## NADH dehydrogenase [ubiquinone] 1 beta subcomplex subunit 10-A (At1g49140) in Arabidopsis thaliana [Q9M9B4]

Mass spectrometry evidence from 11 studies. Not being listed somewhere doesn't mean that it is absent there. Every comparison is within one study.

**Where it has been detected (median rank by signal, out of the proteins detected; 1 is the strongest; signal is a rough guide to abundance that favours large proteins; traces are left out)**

root — rank 2100 of 6100 (2 studies, 1500 to 2700)
whole plant — rank 3100 of 8500 (2 studies, 1600 to 4500)
seedling — rank 2500 of 4000 (3 studies, 2400 to 3700)
leaf — rank 2600 of 4300 (1 study)
seed — rank 4200 of 7800 (1 study)

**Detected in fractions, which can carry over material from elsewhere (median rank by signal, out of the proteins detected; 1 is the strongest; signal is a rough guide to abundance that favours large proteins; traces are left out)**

root, plasma membrane — rank 490 of 4800 (1 study)
pollen, mitochondria — rank 210 of 880 (1 study)

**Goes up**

nitrogen starvation vs control with nitrogen, in Arabidopsis thaliana Col-0 plants: 1.7× (n=4)
nitrogen starvation vs control with nitrogen, in atg7 knockout, in Arabidopsis thaliana plants: 1.6× (n=4)